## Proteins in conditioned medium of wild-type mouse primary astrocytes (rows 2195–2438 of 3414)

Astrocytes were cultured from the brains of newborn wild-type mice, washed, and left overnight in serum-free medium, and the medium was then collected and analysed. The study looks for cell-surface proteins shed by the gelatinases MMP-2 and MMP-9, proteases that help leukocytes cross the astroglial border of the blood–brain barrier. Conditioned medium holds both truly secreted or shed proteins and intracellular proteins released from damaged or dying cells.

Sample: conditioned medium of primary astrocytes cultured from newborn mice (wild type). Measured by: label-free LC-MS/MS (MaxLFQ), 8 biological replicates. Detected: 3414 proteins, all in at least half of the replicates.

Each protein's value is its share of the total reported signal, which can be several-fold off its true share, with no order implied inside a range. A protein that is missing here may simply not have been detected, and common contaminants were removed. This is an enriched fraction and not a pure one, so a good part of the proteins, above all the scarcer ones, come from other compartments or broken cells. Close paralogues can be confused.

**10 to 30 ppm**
* Acacb
* Acot2
* Acp2
* Actr10
* Adam8
* Adamts4
* Aif1l
* Akr1c21/Akr1c18/Akr1c6
* Akt1s1
* Ap3s1
* Appl2
* Arhgap35
* Arhgef12
* Armc1
* Armt1
* Arsk
* Arvcf
* Asf1a
* Atad5
* Atg5
* Atl3
* Atp2a2
* Atxn7l3b
* B4galt5
* Brcc3
* C2
* Carm1
* Carnmt1
* Cavin2
* Ccar1
* Ccdc43
* Cd200
* Cd84
* Cdc16
* Cdc26
* Cdk5
* Chkb
* Chmp1b1/Chmp1b2
* Chst2
* Cnpy4
* Commd1
* Commd10
* Commd7
* Cops7b
* Cpne3
* Creg1
* Cryl1
* Ctps2
* Cxcl1
* Cxcl16
* Dcaf8
* Dctn5
* Dek
* Dnajc10
* Dohh
* Dpp8
* Dpp9
* Dr1
* Dtd1
* Dtna
* Eef1akmt2
* Eif2b1
* Elac2
* Elp2
* Eno2
* Ephb3
* Epm2aip1
* Epn1
* Ero1a
* Esm1
* Exoc8
* Fadd
* Fbn2
* Fbxo22
* Fbxo6
* Fkbp15
* Fuom
* Furin
* Galnt4
* Gamt
* Gapvd1
* Gatd1
* Gcnt1
* Ggta1
* Git1
* Glg1
* Gna11
* Gpm6a
* Gprc5b
* Gsk3a
* H2az2/H2az1
* Hbs1l
* Hdac1
* Hdac6
* Hexim1
* Hmgn3
* Hnrnpul2
* Hs3st1
* Hspa12a
* Hspbp1
* Iah1
* Ids
* Idua
* Ifi35
* Ifit3
* Itgb2
* Kctd12
* Lage3
* Lnpep
* Lrrc58
* Map2k2
* Map2k4
* Mcts1/Mcts2
* Metrnl
* Micall2
* Mink1
* Mmp12
* Msi1
* Msra
* Msto1
* Mtdh
* Mtss2
* Naaa
* Ncald
* Ndufa8
* Nectin2
* Nedd4l
* Nell2
* Notum
* Npr3
* Nt5c3b
* Ntn1
* Nucb2
* Ogt
* Osbpl9
* Osmr
* Paox
* Papola
* Papss1
* Pcbp3
* Pcyt1a
* Pde6d
* Pdha1
* Phkb
* Pla2g15
* Pla2g4a
* Plekho2
* Polr2e
* Polr2h
* Por
* Ppcs
* Ppp1r1a
* Ppp4r3a
* Pqbp1
* Prepl
* Prex1
* Prkag2
* Psmb8
* Psmd10
* Psmg1
* Ptgr3
* Ptpn12
* Ptprg
* Q9CYI0, Protein Njmu-R1
* Rab35
* Rab3gap2
* Rabep1
* Rabep2
* Rabgap1
* Rala
* Ralb
* Rbm12
* Reps1
* Rheb
* Rin1
* Rpl36
* S100a16
* Safb2
* Samd4b
* Scrn3
* Sdf2
* Sec16a
* Serpinb1a
* Serpinb8
* Setd3
* Sez6
* Sf3b4
* Sh3bp5l
* Sik3
* Sil1
* Slc25a4
* Slc39a10
* Slc4a4
* Slc7a5
* Slit2
* Smap
* Smc2
* Smoc1
* Smyd5
* Snapin
* Sned1
* Snw1
* Spock1
* Srp14
* Srpk2
* Stard10
* Stat5b/Stat5a
* Stx4
* Tbcc
* Tbce
* Tgfb3
* Timm44
* Timm50
* Tomm34
* Trap1
* Tsku
* Tsr2
* Ttc1
* Ttc38
* Ttc9
* Ttyh3
* Tulp3
* Txndc9
* U2af1
* Ubl7
* Uckl1
* Uevld
* Usp10
* Usp15
* Usp4
* Usp8
* Vac14
* Vdac2
* Vps26c
* Vps35l
* Vps37b
* Vps37c
* Wdr12
* Wdr26
* Wdr47
* Wfdc2
* Xpot
* Zc2hc1a

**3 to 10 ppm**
* Slc12a2